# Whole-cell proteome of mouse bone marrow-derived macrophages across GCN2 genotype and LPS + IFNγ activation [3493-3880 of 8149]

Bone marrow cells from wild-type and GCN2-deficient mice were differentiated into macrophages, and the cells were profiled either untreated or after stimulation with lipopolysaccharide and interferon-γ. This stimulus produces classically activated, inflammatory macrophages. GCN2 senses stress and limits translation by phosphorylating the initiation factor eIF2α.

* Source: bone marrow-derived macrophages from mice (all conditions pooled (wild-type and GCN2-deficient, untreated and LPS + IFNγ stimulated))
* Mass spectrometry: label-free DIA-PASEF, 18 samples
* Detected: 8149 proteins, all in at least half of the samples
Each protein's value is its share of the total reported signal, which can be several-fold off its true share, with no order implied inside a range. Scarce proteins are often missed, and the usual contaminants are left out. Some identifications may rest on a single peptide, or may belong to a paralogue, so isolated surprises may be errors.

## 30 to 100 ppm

| gene name | protein |
| --- | --- |
| Aamdc | Mth938 domain-containing protein |
| Abhd10 | Palmitoyl-protein thioesterase ABHD10, mitochondrial |
| Acp6 | Lysophosphatidic acid phosphatase type 6 |
| Aifm2 | Ferroptosis suppressor protein 1 |
| Apba3 | Amyloid-beta A4 precursor protein-binding family A member 3 |
| Arid1a | AT-rich interactive domain-containing protein 1A |
| Atf3 | Cyclic AMP-dependent transcription factor ATF-3 |
| B4galnt1 | Beta-1,4 N-acetylgalactosaminyltransferase 1 |
| Bcap29 | B-cell receptor-associated protein 29 |
| Casp6 | Caspase-6 |
| Cd86 | T-lymphocyte activation antigen CD86 |
| Cnpy4 | Protein canopy homolog 4 |
| Commd5 | COMM domain-containing protein 5 |
| Cux1 | Protein CASP |
| Dapk1 | Death-associated protein kinase 1 |
| Ddx18 | ATP-dependent RNA helicase DDX18 |
| Ddx47 | Probable ATP-dependent RNA helicase DDX47 |
| Ddx51 | ATP-dependent RNA helicase DDX51 |
| Dhx16 | RNA helicase |
| Dkc1 | H/ACA ribonucleoprotein complex subunit DKC1 |
| Dock1 | Dedicator of cytokinesis protein 1 |
| Eif2d | Eukaryotic translation initiation factor 2D |
| Eif4e3 | Eukaryotic translation initiation factor 4E type 3 |
| Exosc9 | Exosome complex component RRP45 |
| Fam3a | Protein FAM3A |
| Fer | Tyrosine-protein kinase Fer |
| Fkbp5 | Peptidyl-prolyl cis-trans isomerase FKBP5 |
| Frg1 | Protein FRG1 |
| Fuca2 | Plasma alpha-L-fucosidase |
| Gba2 | Non-lysosomal glucosylceramidase |
| Gcdh | Glutaryl-CoA dehydrogenase, mitochondrial |
| Gigyf1 | GRB10-interacting GYF protein 1 |
| Gsta3 | Glutathione S-transferase A3 |
| Guk1 | Guanylate kinase |
| Hemk2 | Methyltransferase HEMK2 |
| Il4r | Interleukin-4 receptor subunit alpha |
| Ilvbl | 2-hydroxyacyl-CoA lyase 2 |
| Impdh1 | Inosine-5'-monophosphate dehydrogenase 1 |
| Inpp5k | Inositol polyphosphate 5-phosphatase K |
| Iscu | Iron-sulfur cluster assembly enzyme ISCU |
| Kdm3b | Lysine-specific demethylase 3B |
| Khdrbs1 | KH domain-containing, RNA-binding, signal transduction-associated protein 1 |
| Lamtor4 | Ragulator complex protein LAMTOR4 |
| Lat2 | Linker for activation of T-cells family member 2 |
| Limd1 | LIM domain-containing protein 1 |
| Limd2 | LIM domain-containing protein 2 |
| Maea | E3 ubiquitin-protein transferase MAEA |
| Man1a2 | Mannosyl-oligosaccharide 1,2-alpha-mannosidase IB |
| Mindy3 | Ubiquitin carboxyl-terminal hydrolase MINDY-3 |
| Mix23 | Protein MIX23 |
| Mmab | Corrinoid adenosyltransferase MMAB |
| Mrpl11 | Large ribosomal subunit protein uL11m |
| Mrpl41 | Large ribosomal subunit protein mL41 |
| Mrpl46 | Large ribosomal subunit protein mL46 |
| Mrpl49 | Large ribosomal subunit protein mL49 |
| Mrps30 | Large ribosomal subunit protein mL65 |
| Msh2 | DNA mismatch repair protein Msh2 |
| Mthfd2 | Bifunctional methylenetetrahydrofolate dehydrogenase/cyclohydrolase, mitochondrial |
| Mvb12a | Multivesicular body subunit 12A |
| Ndrg2 | Protein NDRG2 |
| Nelfb | Negative elongation factor B |
| Nfyb | Nuclear transcription factor Y subunit beta |
| Nrbp1 | Nuclear receptor-binding protein |
| Nufip2 | FMR1-interacting protein NUFIP2 |
| Nup62 | Nuclear pore glycoprotein p62 |
| Pc | Pyruvate carboxylase, mitochondrial |
| Pdpr | Pyruvate dehydrogenase phosphatase regulatory subunit, mitochondrial |
| Pigt | GPI-anchor transamidase component PIGT |
| Pik3cd | Phosphatidylinositol-4,5-bisphosphate 3-kinase |
| Ppm1a | Protein phosphatase 1A |
| Ppm1f | Protein phosphatase 1F |
| Ppox | Protoporphyrinogen oxidase |
| Psme3ip1 | PSME3-interacting protein |
| Rad21 | Double-strand-break repair protein rad21 homolog |
| Rapgef6 | Rap guanine nucleotide exchange factor (GEF) 6 |
| Rbm10 | RNA-binding protein 10 |
| Ripk2 | Receptor-interacting serine/threonine-protein kinase 2 |
| Rpap3 | RNA polymerase II-associated protein 3 |
| Sh3glb2 | Endophilin-B2 |
| Shc1 | SHC-transforming protein 1 |
| Sike1 | Suppressor of IKBKE 1 |
| Smyd5 | Protein-lysine N-trimethyltransferase SMYD5 |
| Stx17 | Syntaxin-17 |
| Stxbp1 | Syntaxin-binding protein 1 |
| Syne1 | Nesprin-1 |
| Tbc1d10b | TBC1 domain family member 10B |
| Tbc1d15 | TBC1 domain family member 15 |
| Tbce | Tubulin-specific chaperone E |
| Tecpr1 | Tectonin beta-propeller repeat-containing protein 1 |
| Tjp2 | Tight junction protein ZO-2 |
| Tmem135 | Transmembrane protein 135 |
| Tmem245 | Transmembrane protein 245 |
| Tmem87a | Transmembrane protein 87A |
| Tprkb | EKC/KEOPS complex subunit Tprkb |
| Tstd3 | Thiosulfate sulfurtransferase/rhodanese-like domain-containing protein 3 |
| Uck1 | Uridine-cytidine kinase 1 |
| Uhrf2 | E3 ubiquitin-protein ligase UHRF2 |
| Uprt | Uracil phosphoribosyltransferase homolog |
| Wdr7 | WD repeat-containing protein 7 |
| Xab2 | Pre-mRNA-splicing factor SYF1 |
| Xrn1 | 5'-3' exoribonuclease 1 |
| Zfr | Zinc finger RNA-binding protein |

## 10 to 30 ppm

| gene | name |
| --- | --- |
| 5730455P16Rik | Protein Njmu-R1 |
| Aatf | Protein AATF |
| Acaca | Acetyl-CoA carboxylase 1 |
| Acsl3 | Fatty acid CoA ligase Acsl3 |
| Adam9 | Disintegrin and metalloproteinase domain-containing protein 9 |
| Add3 | Gamma-adducin |
| Ago1 | Protein argonaute-1 |
| Ahcyl1 | S-adenosylhomocysteine hydrolase-like protein 1 |
| Alkbh3 | Alpha-ketoglutarate-dependent dioxygenase alkB homolog 3 |
| Anapc1 | Anaphase-promoting complex subunit 1 |
| Ankrd17 | Ankyrin repeat domain-containing protein 17 |
| Ap5b1 | AP-5 complex subunit beta-1 |
| Aqr | RNA helicase aquarius |
| Arfgap3 | ADP-ribosylation factor GTPase-activating protein 3 |
| Arhgap27 | Rho GTPase-activating protein 27 |
| Arhgef10l | Rho guanine nucleotide exchange factor 10-like protein |
| Aspscr1 | Tether containing UBX domain for GLUT4 |
| Atg16l1 | Autophagy-related protein 16-1 |
| Atp1a3 | Sodium/potassium-transporting ATPase subunit alpha-3 |
| Atp2b4 | Plasma membrane calcium-transporting ATPase 4 |
| B4galt1 | Beta-1,4-galactosyltransferase 1 |
| Bccip | BRCA2 and CDKN1A-interacting protein |
| Bnip2 | BCL2/adenovirus E1B 19 kDa protein-interacting protein 2 |
| Btbd9 | BTB/POZ domain-containing protein 9 |
| C1qtnf3 | Complement C1q tumor necrosis factor-related protein 3 |
| Cacul1 | CDK2-associated and cullin domain-containing protein 1 |
| Capn5 | Calpain-5 |
| Casp9 | Caspase-9 |
| Cbr4 | 3-oxoacyl-[acyl-carrier-protein] reductase |
| Ccdc51 | Mitochondrial potassium channel |
| Cd300ld3 | CMRF35-like molecule 3 |
| Cdh13 | Cadherin-13 |
| Cfl2 | Cofilin-2 |
| Chkb | Choline/ethanolamine kinase |
| Chmp6 | Charged multivesicular body protein 6 |
| Ciao2a | Cytosolic iron-sulfur assembly component 2A |
| Ciapin1 | Anamorsin |
| Clip2 | CAP-Gly domain-containing linker protein 2 |
| Clybl | Citramalyl-CoA lyase, mitochondrial |
| Cnot10 | CCR4-NOT transcription complex subunit 10 |
| Cnot9 | CCR4-NOT transcription complex subunit 9 |
| Coa6 | Cytochrome c oxidase assembly factor 6 homolog |
| Commd6 | COMM domain-containing protein 6 |
| Creld1 | Protein disulfide isomerase Creld1 |
| Cript | Cysteine-rich PDZ-binding protein |
| Csnk1d | Casein kinase I isoform delta |
| Ctbs | Di-N-acetylchitobiase |
| Dap | Death-associated protein 1 |
| Dars2 | Aspartate--tRNA ligase, mitochondrial |
| Ddx27 | Probable ATP-dependent RNA helicase DDX27 |
| Dennd1a | DENN domain-containing protein 1A |
| Dip2a | Disco-interacting protein 2 homolog A |
| Dlgap5 | Disks large-associated protein 5 |
| Dmap1 | DNA methyltransferase 1-associated protein 1 |
| Dnaaf5 | Dynein axonemal assembly factor 5 |
| Dnajb12 | DnaJ homolog subfamily B member 12 |
| Dpf2 | Zinc finger protein ubi-d4 |
| Dst | Dystonin |
| Eed | Polycomb protein EED |
| Efr3a | Protein EFR3 homolog A |
| Eif1ax | Eukaryotic translation initiation factor 1A, X-chromosomal |
| Eif4e2 | Eukaryotic translation initiation factor 4E type 2 |
| Emc6 | ER membrane protein complex subunit 6 |
| Eml4 | Echinoderm microtubule-associated protein-like 4 |
| Ensa | Alpha-endosulfine |
| Exoc5 | Exocyst complex component 5 |
| Exosc1 | Exosome complex component CSL4 |
| Exosc5 | Exosome complex component RRP46 |
| Fbxo4 | F-box only protein 4 |
| Fmod | Fibromodulin |
| Fnbp4 | Formin-binding protein 4 |
| Frmd8 | FERM domain-containing protein 8 |
| Fsd1l | FSD1-like protein |
| Galnt1 | Polypeptide N-acetylgalactosaminyltransferase 1 |
| Gan | Gigaxonin |
| Gfer | FAD-linked sulfhydryl oxidase ALR |
| Gid8 | Glucose-induced degradation protein 8 homolog |
| Gins4 | DNA replication complex GINS protein SLD5 |
| Gipc1 | PDZ domain-containing protein GIPC1 |
| Gm56451 | Predicted gene, 56451 |
| Gon4l | GON-4-like protein |
| Grhpr | Glyoxylate reductase/hydroxypyruvate reductase |
| Grwd1 | Glutamate-rich WD repeat-containing protein 1 |
| Gstt3 | Glutathione S-transferase theta-3 |
| Gtf3c4 | General transcription factor 3C polypeptide 4 |
| Gtpbp1 | GTP-binding protein 1 |
| H2-DMb1 | Class II histocompatibility antigen, M beta 1 chain |
| Hacd2 | Very-long-chain (3R)-3-hydroxyacyl-CoA dehydratase 2 |
| Haus6 | HAUS augmin-like complex, subunit 6 |
| Helb | DNA helicase B |
| Hltf | Helicase-like transcription factor |
| Hsbp1 | Heat shock factor-binding protein 1 |
| Hsd17b8 | (3R)-3-hydroxyacyl-CoA dehydrogenase |
| Hspg2 | Basement membrane-specific heparan sulfate proteoglycan core protein |
| Igf2bp2 | Insulin-like growth factor 2 mRNA-binding protein 2 |
| Igsf6 | Immunoglobulin superfamily member 6 |
| Il1rap | Interleukin-1 receptor accessory protein |
| Irak3 | Interleukin-1 receptor-associated kinase 3 |
| Irgq | Immunity-related GTPase family Q protein |
| Isg20 | Interferon-stimulated gene 20 kDa protein |
| Itprid2 | Protein ITPRID2 |
| Kcnab1 | Voltage-gated potassium channel subunit beta-1 |
| Keap1 | Kelch-like ECH-associated protein 1 |
| Kif11 | Kinesin-like protein KIF11 |
| Kif13a | Kinesin-like protein KIF13A |
| Kif1c | Kinesin-like protein KIF1C |
| Kif21b | Kinesin-like protein KIF21B |
| Klhl9 | Kelch-like protein 9 |
| Kpna2 | Importin subunit alpha-1 |
| Ktn1 | Kinectin |
| Lama3 | Laminin subunit alpha-3 |
| Lcmt1 | Leucine carboxyl methyltransferase 1 |
| Lipe | Hormone-sensitive lipase |
| Lrch3 | DISP complex protein LRCH3 |
| Lsg1 | Large subunit GTPase 1 homolog |
| Lsm5 | U6 snRNA-associated Sm-like protein LSm5 |
| Lztfl1 | Leucine zipper transcription factor-like protein 1 |
| Man1a1 | Mannosyl-oligosaccharide 1,2-alpha-mannosidase IA |
| Mark2 | Serine/threonine-protein kinase MARK2 |
| Mavs | Mitochondrial antiviral-signaling protein |
| Mccc2 | Methylcrotonoyl-CoA carboxylase beta chain, mitochondrial |
| Mmp14 | Matrix metalloproteinase-14 |
| Morf4l2 | Mortality factor 4-like protein 2 |
| Mre11 | Double-strand break repair protein MRE11 |
| Mri1 | Methylthioribose-1-phosphate isomerase |
| Mrpl21 | Large ribosomal subunit protein bL21m |
| Mrpl22 | Large ribosomal subunit protein uL22m |
| Mrpl24 | Large ribosomal subunit protein uL24m |
| Mrpl39 | Large ribosomal subunit protein mL39 |
| Mrpl40 | Large ribosomal subunit protein mL40 |
| Mrpl50 | Large ribosomal subunit protein mL50 |
| Mrpl9 | Large ribosomal subunit protein bL9m |
| Mrps22 | Small ribosomal subunit protein mS22 |
| Mrps9 | Small ribosomal subunit protein uS9m |
| Mtnd4 | NADH-ubiquinone oxidoreductase chain 4 |
| Mycbp2 | RCR-type E3 ubiquitin transferase |
| Myo9a | Unconventional myosin-IXa |
| Naa12 | N(alpha)-acetyltransferase 12, NatA catalytic subunit |
| Naa35 | N-alpha-acetyltransferase 35, NatC auxiliary subunit |
| Nab1 | NGFI-A-binding protein 1 |
| Nckap5l | Nck-associated protein 5-like |
| Ndufv3 | Complex I-9kD |
| Nelfa | Negative elongation factor A |
| Neurl2 | Neuralized-like protein 2 |
| Nfatc2ip | NFATC2-interacting protein |
| Nfrkb | Nuclear factor related to kappa-B-binding protein |
| Nit1 | Deaminated glutathione amidase |
| Nkiras2 | NF-kappa-B inhibitor-interacting Ras-like protein 2 |
| Nme3 | Nucleoside diphosphate kinase 3 |
| Nol9 | Polynucleotide 5'-hydroxyl-kinase NOL9 |
| Nop16 | Nucleolar protein 16 |
| Npepl1 | Probable aminopeptidase NPEPL1 |
| Nup188 | Nucleoporin NUP188 |
| Nup210 | Nuclear pore membrane glycoprotein 210 |
| Nup35 | Nucleoporin NUP35 |
| Nxf1 | Nuclear RNA export factor 1 |
| Opa3 | Optic atrophy 3 protein homolog |
| Osbpl1a | Oxysterol-binding protein-related protein 1 |
| Ostm1 | Osteopetrosis-associated transmembrane protein 1 |
| Pald1 | Paladin |
| Parp10 | Protein mono-ADP-ribosyltransferase PARP10 |
| Pbrm1 | Protein polybromo-1 |
| Pcmtd1 | Protein-L-isoaspartate O-methyltransferase domain-containing protein 1 |
| Pcyox1l | Prenylcysteine oxidase 1-like |
| Pcyt2 | Ethanolamine-phosphate cytidylyltransferase |
| Pdcd11 | Protein RRP5 homolog |
| Pdlim1 | PDZ and LIM domain protein 1 |
| Pdlim2 | PDZ and LIM domain protein 2 |
| Pdlim7 | PDZ and LIM domain protein 7 |
| Pds5b | Sister chromatid cohesion protein PDS5 homolog B |
| Pelo | Protein pelota homolog |
| Pex19 | Peroxisomal biogenesis factor 19 |
| Pgap1 | GPI inositol-deacylase |
| Pgs1 | CDP-diacylglycerol--glycerol-3-phosphate 3-phosphatidyltransferase, mitochondrial |
| Phf2 | Lysine-specific demethylase PHF2 |
| Pik3cb | Phosphatidylinositol 4,5-bisphosphate 3-kinase catalytic subunit beta isoform |
| Pik3r4 | Phosphoinositide 3-kinase regulatory subunit 4 |
| Pip4p2 | Type 2 phosphatidylinositol 4,5-bisphosphate 4-phosphatase |
| Pir | Pirin |
| Pitpnm1 | Membrane-associated phosphatidylinositol transfer protein 1 |
| Plaat3 | Phospholipase A and acyltransferase 3 |
| Pltp | Phospholipid transfer protein |
| Pnpla2 | Patatin-like phospholipase domain-containing protein 2 |
| Pnpo | Pyridoxine-5'-phosphate oxidase |
| Pofut2 | GDP-fucose protein O-fucosyltransferase 2 |
| Pola1 | DNA polymerase alpha catalytic subunit |
| Pola2 | DNA polymerase alpha subunit B |
| Polr2g | DNA-directed RNA polymerase II subunit RPB7 |
| Polr2j | DNA-directed RNA polymerase II subunit RPB11 |
| Pomp | Proteasome maturation protein |
| Pop1 | Processing of 1, ribonuclease P/MRP family, (S. cerevisiae) |
| Ppfia1 | Ppfia1 protein |
| Ppil2 | RING-type E3 ubiquitin-protein ligase PPIL2 |
| Ppip5k2 | Inositol hexakisphosphate and diphosphoinositol-pentakisphosphate kinase 2 |
| Ppp1r10 | Serine/threonine-protein phosphatase 1 regulatory subunit 10 |
| Ppp1r21 | Protein phosphatase 1 regulatory subunit 21 |
| Prkaca | cAMP-dependent protein kinase catalytic subunit alpha |
| Prrc2a | Protein PRRC2A |
| Ptgr3 | Prostaglandin reductase-3 |
| Ptpn9 | Tyrosine-protein phosphatase non-receptor type 9 |
| Pum2 | Pumilio homolog 2 |
| Pxk | PX domain-containing protein kinase-like protein |
| Q8WUR0 | Protein C19orf12 homolog |
| Q91WE4 | UPF0729 protein C18orf32 homolog |
| Rabep1 | Rab GTPase-binding effector protein 1 |
| Rabggtb | Geranylgeranyl transferase type-2 subunit beta |
| Rabif | Guanine nucleotide exchange factor MSS4 |
| Rabl6 | Rab-like protein 6 |
| Ralgapb | Ral GTPase-activating protein subunit beta |
| Rbm15 | RNA-binding protein 15 |
| Rcor1 | REST corepressor 1 |
| Retreg1 | Reticulophagy regulator 1 |
| Rmnd5a | E3 ubiquitin-protein ligase RMND5A |
| Rnf31 | E3 ubiquitin-protein ligase RNF31 |
| Rpa3 | Replication protein A 14 kDa subunit |
| Sap30bp | SAP30-binding protein |
| Scamp4 | Secretory carrier-associated membrane protein 4 |
| Sco1 | Protein SCO1 homolog, mitochondrial |
| Sel1l | Protein sel-1 homolog 1 |
| Slain2 | SLAIN motif-containing protein 2 |
| Slc12a4 | Solute carrier family 12 member 4 |
| Slc36a1 | Proton-coupled amino acid transporter 1 |
| Slc38a7 | Sodium-coupled neutral amino acid transporter 7 |
| Smarca2 | SWI/SNF-related matrix-associated actin-dependent regulator of chromatin subfamily A member 2 |
| Snrpd1 | Small nuclear ribonucleoprotein Sm D1 |
| Snrpf | Small nuclear ribonucleoprotein F |
| Spast | Spastin |
| Specc1l | Cytospin-A |
| Spg7 | Mitochondrial inner membrane m-AAA protease component paraplegin |
| Spn | Leukosialin |
| Srpk1 | SRSF protein kinase 1 |
| Ss18 | Protein SSXT |
| St3gal1 | CMP-N-acetylneuraminate-beta-galactosamide-alpha-2,3-sialyltransferase 1 |
| St3gal5 | Lactosylceramide alpha-2,3-sialyltransferase |
| Stam | Signal transducing adapter molecule 1 |
| Stoml2 | Stomatin-like protein 2, mitochondrial |
| Syngr2 | Synaptogyrin-2 |
| Taf5 | Transcription initiation factor TFIID subunit 5 |
| Tamm41 | Phosphatidate cytidylyltransferase, mitochondrial |
| Tapbpl | Tapasin-related protein |
| Tars2 | Threonine--tRNA ligase, mitochondrial |
| Tax1bp3 | Tax1-binding protein 3 |
| Tbcel | Tubulin-specific chaperone cofactor E-like protein |
| Tfe3 | Transcription factor E3 |
| Tgoln1 | Trans-Golgi network integral membrane protein 1 |
| Timm10 | Mitochondrial import inner membrane translocase subunit Tim10 |
| Tmem126a | Transmembrane protein 126A |
| Tmem161a | Transmembrane protein 161A |
| Tmem164 | Transmembrane protein 164 |
| Trappc14 | Trafficking protein particle complex subunit 14 |
| Trappc2l | Trafficking protein particle complex subunit 2-like protein |
| Trim12c | Tripartite motif-containing 12C |
| Trim56 | E3 ubiquitin-protein ligase TRIM56 |
| Trip11 | Thyroid hormone receptor interactor 11 |
| Trmt10c | tRNA methyltransferase 10 homolog C |
| Trrap | Transformation/transcription domain-associated protein |
| Tspan13 | Tetraspanin-13 |
| Tsr2 | Pre-rRNA-processing protein TSR2 homolog |
| Ttc38 | Tetratricopeptide repeat protein 38 |
| Ttc7a | Tetratricopeptide repeat protein 7A |
| Ttyh2 | Protein tweety homolog 2 |
| Tubgcp3 | Gamma-tubulin complex component 3 |
| Txn2 | Thioredoxin, mitochondrial |
| Ube2j1 | Ubiquitin-conjugating enzyme E2 J1 |
| Ube2q1 | Ubiquitin-conjugating enzyme E2 Q1 |
| Ube3c | Ubiquitin-protein ligase E3C |
| Ube4b | Ubiquitin conjugation factor E4 B |
| Ubqln4 | Ubiquilin-4 |
| Ubxn4 | UBX domain-containing protein 4 |
| Uckl1 | Uridine-cytidine kinase-like 1 |
| Uqcr11 | Cytochrome b-c1 complex subunit 10 |
| Vamp1 | Vesicle-associated membrane protein 1 |
| Vps28 | Vacuolar protein sorting-associated protein 28 homolog |
| Vps37c | Vacuolar protein sorting-associated protein 37C |
| Vps8 | Vacuolar protein sorting-associated protein 8 homolog |
| Wdr43 | WD repeat-containing protein 43 |
| Wdr44 | WD repeat-containing protein 44 |
| Wdr70 | WD repeat-containing protein 70 |
| Xylt2 | Xylosyltransferase 2 |
| Ypel5 | Protein yippee-like 5 |
| Zc3h13 | Zinc finger CCCH domain-containing protein 13 |
| Zdhhc13 | Palmitoyltransferase ZDHHC13 |
| Zfand2b | AN1-type zinc finger protein 2B |
| Zfyve26 | Zinc finger FYVE domain-containing protein 26 |
| Zmiz1 | Zinc finger MIZ domain-containing protein 1 |
| Znf326 | DBIRD complex subunit ZNF326 |